# Saccharomyces cerevisiae ERV46 (ER-derived vesicles protein ERV46)

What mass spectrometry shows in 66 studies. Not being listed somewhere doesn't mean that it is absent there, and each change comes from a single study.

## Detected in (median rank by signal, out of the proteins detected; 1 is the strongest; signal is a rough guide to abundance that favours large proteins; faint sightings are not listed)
cultured cells	rank 1200 of 3300 (59 studies, middle half 950 to 1600)
meiotic cells	rank 1500 of 2600 (1 study)

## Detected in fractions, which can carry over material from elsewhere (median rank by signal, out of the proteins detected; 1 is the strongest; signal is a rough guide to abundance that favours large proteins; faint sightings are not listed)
cultured cells, carbonate-washed membranes	rank 84 of 2900 (1 study)
cultured cells, ER membranes, Rtn1 immunoisolation	rank 89 of 1600 (1 study)
cultured cells, ER membranes, Elo3 immunoisolation	rank 150 of 2100 (1 study)
cultured cells, crude membranes	rank 300 of 3500 (1 study)
cultured cells, 24,000 g pellet	rank 330 of 3400 (1 study)
cultured cells, 12,000 g pellet	rank 350 of 3600 (1 study)
cultured cells, vacuolar membrane	rank 350 of 2600 (1 study)
cultured cells, nucleus	rank 500 of 3400 (1 study)
cultured cells, 6,000 g pellet	rank 560 of 4000 (1 study)
cultured cells, 78,000 g pellet	rank 480 of 2800 (1 study)
cultured cells, 1,000 g pellet	rank 700 of 3900 (1 study)
cultured cells, 3,000 g pellet	rank 720 of 3900 (1 study)
cultured cells, insoluble fraction	rank 860 of 3200 (2 studies, 850 to 860)
cultured cells, chromatin	rank 1200 of 4000 (1 study)

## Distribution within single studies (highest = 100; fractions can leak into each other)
fractions of cultured cells: ER membranes, Rtn1 immunoisolation 100, carbonate-washed membranes 44, crude membranes 19, whole 6
fractions of cultured cells: 24,000 g pellet 100, 12,000 g pellet 89, 6,000 g pellet 76, 3,000 g pellet 62, down to cytosol 1

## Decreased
sucrose gradient fractions of formaldehyde-crosslinked cytoplasmic extracts from Saccharomyces cerevisiae BY4741 cells | 0.45 mM H2O2 (15 min) vs untreated, monosome fraction | 2.8× (n=4)
sucrose gradient fractions of formaldehyde-crosslinked cytoplasmic extracts from Saccharomyces cerevisiae BY4741 cells | 10 mM 3-AT (15 min) vs untreated, monosome fraction | 3.2× (n=4)
Saccharomyces cerevisiae cells | PAN3 deletion vs wild type | 1.5× (n=4)
clarified lysate of Saccharomyces cerevisiae BY4742 cells from log-phase culture | desiccated and rehydrated soluble fraction vs total lysate | 2.1× (n=3)

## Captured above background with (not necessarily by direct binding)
cobalt-affinity pull-downs from UV-irradiated Saccharomyces cerevisiae W303 cells | His-Hsc82 pull-down vs untagged strain pull-down | 2× (n=3)
anti-ALFA pull-downs from Saccharomyces cerevisiae cells | ALFA-tagged Lcb1 pull-down vs untagged control pull-down | 4.7× (n=3)

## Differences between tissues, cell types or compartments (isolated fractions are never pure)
Saccharomyces cerevisiae cells expressing Elo3 bait grown in SCD complete medium | Elo3-isolated ER membranes vs whole cell lysate | 23× higher (n=3)
Saccharomyces cerevisiae cells expressing Rtn1 bait grown in SCD complete medium | Rtn1-isolated ER membranes vs whole cell lysate | 21× higher (n=3)